## Homo sapiens ELOA, Elongin-A (entries 1 to 240 of 481)

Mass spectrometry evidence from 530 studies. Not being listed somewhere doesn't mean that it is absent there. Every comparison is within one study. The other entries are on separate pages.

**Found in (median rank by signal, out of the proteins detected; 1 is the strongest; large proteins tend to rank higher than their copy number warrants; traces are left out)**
RC-K8 cells [no. 750 of 7800 (1 study)]
HEL92.1.7 cells [no. 800 of 5800 (1 study)]
embryoid bodies [no. 1100 of 7200 (1 study)]
TIG-3 cells [no. 1100 of 6700 (1 study)]
RS4;11 cells [no. 1100 of 5800 (1 study)]
SK-N-SH cells (Homo sapiens with Severe acute respiratory syndrome coronavirus 2) [no. 970 of 4600 (1 study)]
KCNR cells [no. 1400 of 8700 (1 study)]
SD-1 cells [no. 1200 of 5700 (1 study)]
UT-7 cells [no. 1200 of 5900 (1 study)]
NCI-H929 cells [no. 1500 of 8500 (1 study)]
HaCaT cells (Homo sapiens with Human alphaherpesvirus 1) [no. 1200 of 5800 (1 study)]
DAOY cells [no. 1400 of 7000 (1 study)]
SIG-M5 cells [no. 1300 of 5800 (1 study)]
ME-1 cells [no. 1300 of 5800 (1 study)]
iPSC-derived neural cells [no. 1600 of 8300 (1 study)]
MM6 cells [no. 1400 of 5900 (1 study)]
tumor [no. 1400 of 6200 (1 study)]
lung microvascular endothelial cells [no. 1200 of 4600 (1 study)]
OCI-Ly1 cells [no. 1600 of 7900 (1 study)]
LNCaP AI cells [no. 1400 of 6700 (1 study)]
fibroblasts (Homo sapiens with Human betaherpesvirus 5) [no. 1500 of 6900 (1 study)]
MD55A3 cells [no. 1600 of 7700 (1 study)]
MEL202 R625G-DEG cells [no. 1600 of 7900 (1 study)]
Ishikawa cells [no. 1500 of 6800 (1 study)]
OCI-AML5 cells [no. 1400 of 5900 (1 study)]
SKM-1 cells [no. 1400 of 6000 (1 study)]
PL-21 cells [no. 1400 of 5700 (1 study)]
iPSC-derived neuronal cells [no. 1600 of 7600 (1 study)]
Mono-Mac-6 cells [no. 1500 of 6000 (1 study)]
KG-1 cells [no. 1500 of 6000 (1 study)]
HT-1080 cells [no. 1700 of 8200 (3 studies, 1200 to 1900)]
1BR3-hTERT cells [no. 1600 of 7400 (1 study)]
JJN-3 cells [no. 1800 of 8400 (1 study)]
stem cell-derived cerebral organoids [no. 1500 of 5600 (1 study)]
fibroblasts (Homo sapiens with Murine respirovirus) [no. 1700 of 7300 (1 study)]
SK-MEL-28 cells [no. 1700 of 7000 (2 studies, 1600 to 1700)]
KG-1a cells [no. 1600 of 6000 (1 study)]
EOL-1 cells [no. 1600 of 5900 (1 study)]
ML-2 cells [no. 1600 of 5800 (1 study)]
KBM-7 cells [no. 1800 of 7500 (1 study)]
MCF7 and T47D cells [no. 1800 of 7400 (1 study)]
HLE-B3 cells [no. 1400 of 4600 (1 study)]
K029A cells [no. 1700 of 6600 (1 study)]
ovarian clear cell carcinoma cells [no. 1700 of 6100 (1 study)]
mammary epithelial and breast cancer cell lines [no. 1400 of 4300 (1 study)]
MM.1S cells [no. 1700 of 5900 (5 studies, 1400 to 4000)]
Merkel cell carcinoma xenograft tumor (Homo sapiens with Mus musculus) [no. 2300 of 11000 (1 study)]
Flp-In T-REx 293 cells [no. 2000 of 8300 (1 study)]
OVCAR-8 cells [no. 1800 of 6600 (1 study)]
RPMI-8226 cells [no. 1600 of 4900 (3 studies, 350 to 4000)]
NB4 cells [no. 1700 of 6000 (1 study)]
foreskin fibroblasts [no. 1900 of 7200 (1 study)]
mesenchymal stem cells [no. 1900 of 6900 (2 studies, 980 to 2800)]
BT-549 cells [no. 1900 of 7200 (2 studies, 1300 to 2600)]
kidney tubular epithelial cells [no. 2200 of 9200 (1 study)]
SH-SY5Y cells [no. 2100 of 8000 (10 studies, middle half 1100 to 2700)]
BT-20 cells [no. 2100 of 8100 (1 study)]
KMS-34 cells [no. 1600 of 4700 (1 study)]
fibroblasts [no. 2100 of 7300 (3 studies, 1700 to 4000)]
SNU-423 cells [no. 2000 of 6600 (1 study)]
293T cells (Homo sapiens with Severe acute respiratory syndrome coronavirus 2) [no. 2100 of 7600 (1 study)]
luminal progenitor cells [no. 1900 of 5800 (1 study)]
MAST109 cells [no. 2300 of 8700 (1 study)]
293T cells [no. 2200 of 7600 (1 study)]
Hep3B2.1-7 cells [no. 2000 of 6600 (1 study)]
gastric cancer cell lines [no. 2200 of 7500 (1 study)]
A375 cells [no. 2000 of 6100 (9 studies, middle half 1700 to 2300)]
PLB-985 cells [no. 1900 of 5900 (1 study)]
KM12L4a cells [no. 1900 of 5600 (1 study)]
mesangial cells [no. 2100 of 6800 (1 study)]
prostate tumor orthograft (Homo sapiens with Mus musculus) [no. 1400 of 3100 (1 study)]
SET-2 cells [no. 2000 of 5900 (1 study)]
SNU-C5 cells (Homo sapiens with Escherichia coli) [no. 2500 of 9100 (1 study)]
HFFF-TERT fibroblasts (Homo sapiens with Human betaherpesvirus 5) [no. 2200 of 7000 (2 studies, 1900 to 2500)]
U937 cells [no. 2000 of 5800 (3 studies, 1500 to 2100)]
endothelial colony forming cells [no. 2500 of 8300 (1 study)]
pancreatic neuroendocrine neoplasm [no. 2300 of 7000 (1 study)]
SaOS-2 cells [no. 2300 of 7000 (1 study)]
Kasumi-1 cells [no. 1900 of 5000 (2 studies, 1500 to 2300)]
SNU-C5 cells [no. 2400 of 8000 (1 study)]
HAP1 cells [no. 2300 of 7000 (10 studies, middle half 1400 to 3100)]
fibroblasts (Homo sapiens with human cytomegalovirus) [no. 2200 of 6600 (1 study)]
OMM2.3 cells [no. 1600 of 3300 (1 study)]
mammary xenograft tumor (Homo sapiens with Mus musculus) [no. 2500 of 8100 (1 study)]
A549-ACE2 cells [no. 2100 of 5700 (2 studies, 1400 to 2800)]
A375R cells [no. 2100 of 5600 (1 study)]
metastatic pancreatic ductal adenocarcinoma tumor [no. 2300 of 7000 (1 study)]
N/TERT-1 keratinocytes [no. 2300 of 6900 (1 study)]
HEK293 cells [no. 2400 of 7000 (33 studies, middle half 2100 to 3500)]
valve interstitial cells [no. 2500 of 7600 (1 study)]
urothelial cells [no. 2500 of 7500 (1 study)]
KYSE-270 cells [no. 2600 of 8300 (1 study)]
urothelial cells (Homo sapiens with BK polyomavirus) [no. 2500 of 7500 (1 study)]
ARPE-19 cells [no. 2600 of 8300 (1 study)]
SU.86.86 cells [no. 2600 of 7900 (1 study)]
451Lu cells [no. 1800 of 4000 (1 study)]
SEM cells [no. 2600 of 8100 (1 study)]
1321N1 cells [no. 3000 of 11000 (1 study)]
liver spheroids [no. 2300 of 5900 (1 study)]
MDA-MB-468 cells [no. 2400 of 6700 (3 studies, 2400 to 3100)]
iPS cells [no. 2500 of 7100 (2 studies, 1900 to 3100)]
cancer cell lines [no. 2400 of 6600 (1 study)]
pluripotent stem cell-derived neurons [no. 1900 of 4100 (1 study)]
hTERT RPE-1 cells [no. 2500 of 7100 (1 study)]
NALM-6 cells [no. 2700 of 8100 (1 study)]
OCI-AML2 cells [no. 2200 of 5200 (2 studies, 1400 to 2900)]
glioma stem cells [no. 2800 of 8500 (2 studies, 1800 to 3700)]
spleen [no. 1700 of 3200 (1 study)]
Hs 578T cells [no. 2300 of 5600 (2 studies, 1600 to 3000)]
AC16 cells (Homo sapiens with Severe acute respiratory syndrome coronavirus 2) [no. 2000 of 4400 (1 study)]
HT-29 cells [no. 2800 of 8000 (4 studies, 1200 to 3900)]
NCI-H1568 cells [no. 2600 of 7200 (1 study)]
VCaP cells [no. 2500 of 6300 (2 studies, 2400 to 2600)]
cervical squamous cell carcinoma cells [no. 2500 of 6300 (1 study)]
HCCLM3 cells [no. 2400 of 5800 (1 study)]
Expi293F cells [no. 1800 of 3400 (1 study)]
HFFF2 cells (Homo sapiens with Human betaherpesvirus 5) [no. 2600 of 6800 (1 study)]
cancer-associated fibroblasts [no. 2500 of 6400 (1 study)]
renal proximal tubular epithelial cells [no. 2800 of 7500 (1 study)]
renal proximal tubular epithelial cells (Homo sapiens with BK polyomavirus) [no. 2800 of 7500 (1 study)]
iPSC-derived neurons [no. 2700 of 6900 (5 studies, 1800 to 5100)]
SF188 cells [no. 1700 of 2800 (1 study)]
trophectoderm-like cells [no. 3000 of 8600 (1 study)]
Ewing sarcoma cells [no. 2800 of 7300 (1 study)]
induced pluripotent stem cells [no. 2800 of 7500 (14 studies, middle half 2000 to 3400)]
pericytes (Homo sapiens with Severe acute respiratory syndrome coronavirus 2) [no. 2600 of 6500 (1 study)]
embryonic stem cells [no. 2800 of 7200 (5 studies, 1500 to 4300)]
MOLT-4 cells [no. 2500 of 5600 (2 studies, 1800 to 3100)]
22Rv1 cells [no. 2400 of 5200 (5 studies, 1300 to 3400)]
neural progenitor cells [no. 2700 of 6500 (4 studies, 500 to 4100)]
BeWo b30 cells [no. 2100 of 4000 (1 study)]
Calu-3 cells [no. 2900 of 7400 (1 study)]
Mast97 cells [no. 3100 of 8700 (1 study)]
A549-hACE2 cells [no. 2800 of 6700 (1 study)]
SK-BR-3 cells [no. 2500 of 5700 (2 studies, 2100 to 3000)]
A549-hACE2 cells (Homo sapiens with Severe acute respiratory syndrome coronavirus 2) [no. 2800 of 6700 (1 study)]
OCI-AML3 cells [no. 2400 of 5200 (2 studies, 2100 to 2700)]
SW480 and SW620 cells [no. 2000 of 3700 (1 study)]
QBI-293 cells [no. 2800 of 7000 (1 study)]
pericytes (Homo sapiens with Human immunodeficiency virus 1 with Severe acute respiratory syndrome coronavirus 2) [no. 2700 of 6500 (1 study)]
RD cells [no. 3000 of 7700 (2 studies, 1900 to 4100)]
nasal mucosa [no. 2200 of 4000 (1 study)]
bone marrow plasma cells [no. 2700 of 5900 (1 study)]
HEK293T cells (Homo sapiens with Severe acute respiratory syndrome coronavirus 2) [no. 2500 of 5200 (1 study)]
H1299 cells [no. 3000 of 7500 (2 studies, 1700 to 4300)]
iPSC-derived cardiomyocytes [no. 3200 of 8500 (2 studies, 2300 to 4000)]
hepatocytes [no. 2500 of 5200 (1 study)]
skin-derived mast cells [no. 2200 of 4100 (1 study)]
T2 cells [no. 2400 of 4700 (1 study)]
Huh7 cells (Homo sapiens with Severe acute respiratory syndrome coronavirus 2) [no. 2700 of 5900 (2 studies, 2000 to 3300)]
HEL cells [no. 2600 of 5500 (1 study)]
A549 cells (Homo sapiens with Simian adenovirus Y25 with Severe acute respiratory syndrome coronavirus 2) [no. 2800 of 6400 (1 study)]
MDA-MB-231 cells [no. 2700 of 5800 (16 studies, middle half 2100 to 3000)]
HCT116 cells [no. 2900 of 6700 (16 studies, middle half 2400 to 3400)]
KM12 cells [no. 2600 of 5500 (2 studies, 1300 to 3900)]
naive pluripotent stem cells [no. 2300 of 4300 (1 study)]
cultured breast cell line [no. 2900 of 6900 (1 study)]
HFFF-TERT fibroblasts (Homo sapiens with Vaccinia virus) [no. 3000 of 6900 (2 studies, 2000 to 3900)]
neurons [no. 2700 of 5800 (1 study)]
esophagus [no. 2800 of 6000 (1 study)]
143B cells [no. 2400 of 4500 (1 study)]
T-REx-293 cells [no. 3000 of 7100 (2 studies, 2900 to 3200)]
PSN1 cells [no. 3400 of 8900 (1 study)]
Calu-3 cells (Homo sapiens with Severe acute respiratory syndrome coronavirus 2) [no. 3100 of 7400 (2 studies, 2900 to 3300)]
CD34+ hematopoietic stem/progenitor cells [no. 3000 of 7000 (1 study)]
pancreatic tumor [no. 3300 of 8200 (2 studies, 3000 to 3600)]
astrocytes (Homo sapiens with Human immunodeficiency virus 1 with Severe acute respiratory syndrome coronavirus 2) [no. 2700 of 5600 (1 study)]
MCF-7 cells [no. 3100 of 7200 (13 studies, middle half 1900 to 4000)]
stem cell-derived islets [no. 2500 of 4700 (1 study)]
LS180 cells [no. 3800 of 11000 (1 study)]
BLM cells [no. 3200 of 7700 (1 study)]
astrocytes (Homo sapiens with Severe acute respiratory syndrome coronavirus 2) [no. 2700 of 5600 (1 study)]
Caco-2 cells [no. 3100 of 7100 (2 studies, 2800 to 3400)]
SUM159PT cells [no. 2900 of 6000 (4 studies, 1400 to 3500)]
breast [no. 2800 of 5900 (1 study)]
HSMM-C3 cells [no. 2400 of 4100 (1 study)]
HEK293T cells [no. 2900 of 6400 (24 studies, middle half 2400 to 3600)]
MOLM-13 cells [no. 3200 of 7600 (2 studies, 1500 to 5000)]
ERα-CALUX cells [no. 2500 of 4700 (1 study)]
U2OS cells [no. 3200 of 7500 (8 studies, middle half 2800 to 4000)]
JeKo-1 cells [no. 2800 of 5500 (1 study)]
RPTEC/TERT1 cells [no. 2400 of 4000 (1 study)]
HFFF2 cells [no. 3100 of 6700 (1 study)]
A2780 cells [no. 3300 of 7600 (2 studies, 3200 to 3300)]
NBL-S cells [no. 2300 of 3900 (1 study)]
lung [no. 3700 of 9800 (2 studies, 3600 to 3900)]
HUVEC-CS cells [no. 2900 of 5900 (1 study)]
prostate cancer cells [no. 3700 of 9600 (1 study)]
MCF10A cells [no. 3200 of 7200 (5 studies, 2000 to 4400)]
dermal microvascular endothelial cells [no. 3100 of 6700 (2 studies, 1700 to 4400)]
HL-60 cells [no. 2900 of 5700 (3 studies, 2200 to 3200)]
glioblastoma cells [no. 3500 of 8700 (2 studies, 2000 to 5000)]
OVCAR-3 cells [no. 3500 of 8700 (2 studies, 3200 to 3900)]
astrocytes [no. 2800 of 5600 (1 study)]
THP-1 macrophages [no. 2800 of 5500 (3 studies, 2300 to 3000)]
A549-ACE2 cells (Homo sapiens with Severe acute respiratory syndrome coronavirus 2) [no. 2700 of 5200 (3 studies, 1400 to 2800)]
pericytes [no. 3100 of 6500 (1 study)]
WM239A cells [no. 3200 of 7200 (1 study)]
SiHa cells (Homo sapiens with Human papillomavirus type 16) [no. 2400 of 3900 (1 study)]
GAMG cells [no. 3200 of 7000 (2 studies, 2900 to 3500)]
SK-MEL-2 cells [no. 3100 of 6600 (1 study)]
proximal tubular epithelial cells [no. 3100 of 6400 (1 study)]
THP-1 macrophages (Homo sapiens with Vaccinia virus) [no. 3300 of 7200 (1 study)]
double-positive cells [no. 2900 of 5800 (1 study)]
colorectal cancer organoids [no. 3100 of 6200 (1 study)]
HCT-15 cells [no. 2900 of 5400 (1 study)]
DLD-1 cells [no. 3400 of 7800 (4 studies, 2700 to 3900)]
melanoma [no. 3400 of 7400 (2 studies, 2700 to 4000)]
HPNE cells [no. 2800 of 4900 (1 study)]
testis [no. 3000 of 5700 (1 study)]
T47D cells [no. 3000 of 5900 (3 studies, 2600 to 3700)]
liver [no. 3200 of 6600 (2 studies, 2800 to 3600)]
OKF6/TERT1 cells [no. 2500 of 4100 (1 study)]
HaCaT cells [no. 3600 of 8400 (3 studies, 1200 to 4200)]
cultured cancer cells [no. 3600 of 8300 (1 study)]
D283 Med cells [no. 3900 of 9600 (1 study)]
EBC-1 cells [no. 3400 of 7100 (1 study)]
head and neck squamous cell carcinoma tumor [no. 3800 of 9200 (1 study)]
SK-N-BE(2) cells (Homo sapiens with Human alphaherpesvirus 3) [no. 3000 of 5600 (1 study)]
midbrain organoids [no. 3200 of 6300 (1 study)]
A549 cells (Homo sapiens with Influenza A virus) [no. 3800 of 8800 (2 studies, 2000 to 5500)]
HMy2.C1R cells [no. 3500 of 7700 (1 study)]
SW480 cells [no. 3400 of 6900 (7 studies, 2500 to 4300)]
OECM-1 cells [no. 3300 of 6700 (1 study)]
A549 cells (Homo sapiens with Human adenovirus C serotype 5) [no. 3100 of 5600 (1 study)]
HepG2 cells [no. 3500 of 7200 (14 studies, middle half 3000 to 4000)]
cardiac organoids [no. 3300 of 6600 (1 study)]
LX-2 cells [no. 3500 of 7300 (2 studies, 2100 to 4900)]
NB1 cells [no. 3800 of 8300 (2 studies, 2900 to 4700)]
H441 cells [no. 3600 of 7600 (3 studies, 1800 to 4100)]
monocyte-derived macrophages [no. 3100 of 5500 (2 studies, 2600 to 3500)]
Ewing sarcoma xenograft tumors (Homo sapiens with Mus musculus) [no. 3100 of 5600 (1 study)]
VL-17A cells [no. 3300 of 6100 (1 study)]
A549-ACE2 cells (Homo sapiens with Severe acute respiratory syndrome-related coronavirus) [no. 2900 of 4800 (1 study)]
LPS141 cells [no. 3400 of 6600 (1 study)]
colon organoids [no. 3600 of 7500 (1 study)]
pluripotent stem cells [no. 3100 of 5600 (1 study)]
Jurkat cells [no. 3500 of 6800 (11 studies, middle half 2800 to 3800)]
RH36 cells [no. 2700 of 4300 (1 study)]
cerebral organoids [no. 3500 of 6800 (3 studies, 3300 to 3800)]